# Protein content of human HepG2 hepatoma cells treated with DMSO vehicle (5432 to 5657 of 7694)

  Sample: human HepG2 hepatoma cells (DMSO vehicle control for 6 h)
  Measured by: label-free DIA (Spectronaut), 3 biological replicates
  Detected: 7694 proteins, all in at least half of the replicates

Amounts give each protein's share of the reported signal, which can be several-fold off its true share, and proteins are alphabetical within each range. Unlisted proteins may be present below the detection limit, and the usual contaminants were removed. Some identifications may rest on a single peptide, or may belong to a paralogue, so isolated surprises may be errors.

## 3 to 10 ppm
symbol,description
AADAT,"Kynurenine/alpha-aminoadipate aminotransferase, mitochondrial"
ABCC11,ATP-binding cassette sub-family C member 11
ABCC4,ATP-binding cassette sub-family C member 4
ABHD6,Monoacylglycerol lipase ABHD6
ABRACL,Costars family protein ABRACL
ACAP2,"Arf-GAP with coiled-coil, ANK repeat and PH domain-containing protein 2"
ACSM3,"Acyl-coenzyme A synthetase ACSM3, mitochondrial"
ADARB1,Double-stranded RNA-specific editase 1
ADGRG6,Adhesion G-protein coupled receptor G6
AKAP10,"A-kinase anchor protein 10, mitochondrial"
ALG10/ALG10B,"Dol-P-Glc:Glc(2)Man(9)GlcNAc(2)-PP-Dol alpha-1,2-glucosyltransferase"
ALS2,Alsin
ANKRD54,Ankyrin repeat domain-containing protein 54
AOX1,Aldehyde oxidase
APAF1,Apoptotic protease-activating factor 1
APPL2,DCC-interacting protein 13-beta
ARAF,Serine/threonine-protein kinase A-Raf
ARHGAP27,Rho GTPase-activating protein 27
ARHGEF28,Rho guanine nucleotide exchange factor 28
ARL15,ADP-ribosylation factor-like protein 15
ATG13,Autophagy-related protein 13
BAIAP2L1,BAR/IMD domain-containing adapter protein 2-like 1
BCAR1,Breast cancer anti-estrogen resistance protein 1
BCL9L,B-cell CLL/lymphoma 9-like protein
BHMT2,S-methylmethionine--homocysteine S-methyltransferase BHMT2
BLM,RecQ-like DNA helicase BLM
BLTP3B,Bridge-like lipid transfer protein family member 3B
BMP2K,BMP-2-inducible protein kinase
BOD1,Biorientation of chromosomes in cell division protein 1
BRD1,Bromodomain-containing protein 1
BRPF3,Bromodomain and PHD finger-containing protein 3
C19orf25,UPF0449 protein C19orf25
C1GALT1C1,C1GALT1-specific chaperone 1
CADPS2,Calcium-dependent secretion activator 2
CARD10,Caspase recruitment domain-containing protein 10
CASP9,Caspase-9
CCDC28A,Coiled-coil domain-containing protein 28A
CDCA2,Cell division cycle-associated protein 2
CDK8,Cyclin-dependent kinase 8
CDYL,Chromodomain Y-like protein
CENPU,Centromere protein U
CEP85,Centrosomal protein of 85 kDa
CERS1,Ceramide synthase 1
CHMP4C,Charged multivesicular body protein 4c
CLDN1,Claudin-1
CLK3,Dual specificity protein kinase CLK3
CMIP,C-Maf-inducing protein
CMTM6,CKLF-like MARVEL transmembrane domain-containing protein 6
CNOT4,CCR4-NOT transcription complex subunit 4
CNTNAP1,Contactin-associated protein 1
COL20A1,Collagen alpha-1(XX) chain
COQ3,"Ubiquinone biosynthesis O-methyltransferase, mitochondrial"
CRLS1,Cardiolipin synthase (CMP-forming)
CRTC2,CREB-regulated transcription coactivator 2
CSPP1,Centrosome and spindle pole-associated protein 1
CYSTM1,Cysteine-rich and transmembrane domain-containing protein 1
DDHD2,Triacylglycerol hydrolase DDHD2
DDX31,ATP-dependent DNA helicase DDX31
DEGS1,Sphingolipid delta(4)-desaturase DES1
DFFA,DNA fragmentation factor subunit alpha
DLC1,Rho GTPase-activating protein 7
DNASE2,Deoxyribonuclease-2-alpha
DPH1,2-(3-amino-3-carboxypropyl)histidine synthase subunit 1
DTWD2,tRNA-uridine aminocarboxypropyltransferase 2
EAF1,ELL-associated factor 1
ELOVL2,Very long chain fatty acid elongase 2
ELP6,Elongator complex protein 6
ERCC6L,DNA excision repair protein ERCC-6-like
EXOC6,Exocyst complex component 6
FAM118A,Protein FAM118A
FAM3B,Protein FAM3B
FAM98C,Protein FAM98C
FBXL8,F-box/LRR-repeat protein 8
FBXO30,F-box only protein 30
FIG4,Polyphosphoinositide phosphatase
FOXA1,Hepatocyte nuclear factor 3-alpha
FYCO1,FYVE and coiled-coil domain-containing protein 1
GALNS,N-acetylgalactosamine-6-sulfatase
GBA2,Non-lysosomal glucosylceramidase
GFER,FAD-linked sulfhydryl oxidase ALR
GGT7,Glutathione hydrolase 7
GNB1L,Guanine nucleotide-binding protein subunit beta-like protein 1
GTF2H1,General transcription factor IIH subunit 1
HERC2,E3 ubiquitin-protein ligase HERC2
HIKESHI,Protein Hikeshi
HLCS,Biotin--protein ligase
HPN,Serine protease hepsin
HSP90AB4P,Putative heat shock protein HSP 90-beta 4
IAH1,Isoamyl acetate-hydrolyzing esterase 1 homolog
IFRD2,Interferon-related developmental regulator 2
ING5,Inhibitor of growth protein 5
INPP1,Inositol polyphosphate 1-phosphatase
IQGAP3,Ras GTPase-activating-like protein IQGAP3
IRS1,Insulin receptor substrate 1
KAT2A,Histone acetyltransferase KAT2A
KCTD5,BTB/POZ domain-containing protein KCTD5
KIFC3,Kinesin-like protein KIFC3
KMT2A,Histone-lysine N-methyltransferase 2A
KNSTRN,Small kinetochore-associated protein
LGALSL,Galectin-related protein
LRRC8A,Volume-regulated anion channel subunit LRRC8A
MAGEB16/MAGEB17/MAGEB18,Melanoma-associated antigen B16
MAX,Protein max
MED12,Mediator of RNA polymerase II transcription subunit 12
MED6,Mediator of RNA polymerase II transcription subunit 6
MET,Hepatocyte growth factor receptor
MIB1,E3 ubiquitin-protein ligase MIB1
MIDEAS,Mitotic deacetylase-associated SANT domain protein
MOSPD2,Motile sperm domain-containing protein 2
MRM2,"rRNA methyltransferase 2, mitochondrial"
MRTFA,Myocardin-related transcription factor A
MSI1,RNA-binding protein Musashi homolog 1
MSL1,Male-specific lethal 1 homolog
MT-CYB,Cytochrome b
MTFR1,Mitochondrial fission regulator 1
MTFR1L,Mitochondrial fission regulator 1-like
MTHFR,Methylenetetrahydrofolate reductase (NADPH)
MTMR2,"Phosphatidylinositol-3,5-bisphosphate 3-phosphatase MTMR2"
MTRF1L,"Peptide chain release factor 1-like, mitochondrial"
N4BP2,NEDD4-binding protein 2
NARF,Nuclear prelamin A recognition factor
NCOR2,Nuclear receptor corepressor 2
NT5C3B,7-methylguanosine phosphate-specific 5'-nucleotidase
NUDT1,Oxidized purine nucleoside triphosphate hydrolase
NUDT4B,Diphosphoinositol polyphosphate phosphohydrolase NUDT4B
NUFIP1,FMR1-interacting protein NUFIP1
PANK1,Pantothenate kinase 1
PAXX,Protein PAXX
PDK2,"[Pyruvate dehydrogenase (acetyl-transferring)] kinase isozyme 2, mitochondrial"
PFDN4,Prefoldin subunit 4
PGS1,"CDP-diacylglycerol--glycerol-3-phosphate 3-phosphatidyltransferase, mitochondrial"
PHACTR2,Phosphatase and actin regulator 2
PHAF1,Phagosome assembly factor 1
PHKA2,"Phosphorylase b kinase regulatory subunit alpha, liver isoform"
PHLDA3,Pleckstrin homology-like domain family A member 3
PIGBOS1,Protein PIGBOS1
PIKFYVE,1-phosphatidylinositol 3-phosphate 5-kinase
PPP1R21,Protein phosphatase 1 regulatory subunit 21
PRKD2,Serine/threonine-protein kinase D2
PRR11,Proline-rich protein 11
PSMB10,Proteasome subunit beta type-10
PTER,N-acetyltaurine hydrolase
PTTG1/PTTG2,Securin
PYGO2,Pygopus homolog 2
R3HCC1,R3H and coiled-coil domain-containing protein 1
RAB27A,Ras-related protein Rab-27A
RAB3A,Ras-related protein Rab-3A
RAD1,Cell cycle checkpoint protein RAD1
RALBP1,RalA-binding protein 1
RAP1GAP,Rap1 GTPase-activating protein 1
RARRES1,Retinoic acid receptor responder protein 1
RAVER2,Ribonucleoprotein PTB-binding 2
RBP5,Retinol-binding protein 5
RICTOR,Rapamycin-insensitive companion of mTOR
RINT1,RAD50-interacting protein 1
RIOK3,Serine/threonine-protein kinase RIO3
RIPK2,Receptor-interacting serine/threonine-protein kinase 2
RRN3,RNA polymerase I-specific transcription initiation factor RRN3
SAMD1,Sterile alpha motif domain-containing protein 1
SDHAF3,"Succinate dehydrogenase assembly factor 3, mitochondrial"
SENP8,Sentrin-specific protease 8
SERGEF,Secretion-regulating guanine nucleotide exchange factor
SERINC1,Serine incorporator 1
SERPINE1,Plasminogen activator inhibitor 1
SETDB1,Histone-lysine N-methyltransferase SETDB1
SH3D19,SH3 domain-containing protein 19
SHC1,SHC-transforming protein 1
SHROOM1,Protein Shroom1
SLC16A10,Monocarboxylate transporter 10
SLC2A6,"Solute carrier family 2, facilitated glucose transporter member 6"
SMIM26,Small integral membrane protein 26
SMLR1,Small leucine-rich protein 1
SNX7,Sorting nexin-7
SP140L,Nuclear body protein SP140-like protein
SPC25,Kinetochore protein Spc25
SRSF8,Serine/arginine-rich splicing factor 8
STBD1,Starch-binding domain-containing protein 1
STK3,Serine/threonine-protein kinase 3
STX16,Syntaxin-16
STX8,Syntaxin-8
TAB2,TGF-beta-activated kinase 1 and MAP3K7-binding protein 2
TAF8,Transcription initiation factor TFIID subunit 8
TANGO6,Transport and Golgi organization protein 6 homolog
TATDN2,3'-5' RNA nuclease TATDN2
TEAD1,Transcriptional enhancer factor TEF-1
TFDP1,Transcription factor Dp-1
TIMM8A,Mitochondrial import inner membrane translocase subunit Tim8 A
TLE3,Transducin-like enhancer protein 3
TMED3,Transmembrane emp24 domain-containing protein 3
TMEM186,Transmembrane protein 186
TMEM222,Transmembrane protein 222
TMEM50B,Transmembrane protein 50B
TMEM9,Proton-transporting V-type ATPase complex assembly regulator TMEM9
TMUB1,Transmembrane and ubiquitin-like domain-containing protein 1
TMUB2,Transmembrane and ubiquitin-like domain-containing protein 2
TNFRSF10B,Tumor necrosis factor receptor superfamily member 10B
TONSL,Tonsoku-like protein
TRIM32,E3 ubiquitin-protein ligase TRIM32
TSKU,Tsukushi
TTC13,Tetratricopeptide repeat protein 13
TXNIP,Thioredoxin-interacting protein
TYW3,tRNA wybutosine-synthesizing protein 3 homolog
UBXN6,UBX domain-containing protein 6
URM1,Ubiquitin-related modifier 1
USF2,Upstream stimulatory factor 2
VPS39,Vam6/Vps39-like protein
VTI1A,Vesicle transport through interaction with t-SNAREs homolog 1A
WASF1,Actin-binding protein WASF1
WDSUB1,"WD repeat, SAM and U-box domain-containing protein 1"
WIPI2,WD repeat domain phosphoinositide-interacting protein 2
XRCC4,DNA repair protein XRCC4
YEATS2,YEATS domain-containing protein 2
YIPF1,Protein YIPF1
ZBTB8OS,Protein archease
ZC2HC1A,Zinc finger C2HC domain-containing protein 1A
ZFP36L2,mRNA decay activator protein ZFP36L2
ZFTRAF1,Zinc finger TRAF-type-containing protein 1
ZKSCAN1,Zinc finger protein with KRAB and SCAN domains 1
ZNF362,Zinc finger protein 362
ZNF579,Zinc finger protein 579
ZNF609,Zinc finger protein 609
ZNF93,Zinc finger protein 93
ZNG1A,Zinc-regulated GTPase metalloprotein activator 1A
ZNG1C/ZNG1E,Zinc-regulated GTPase metalloprotein activator 1C
ZPR1,Zinc finger protein ZPR1
ZSWIM8,Zinc finger SWIM domain-containing protein 8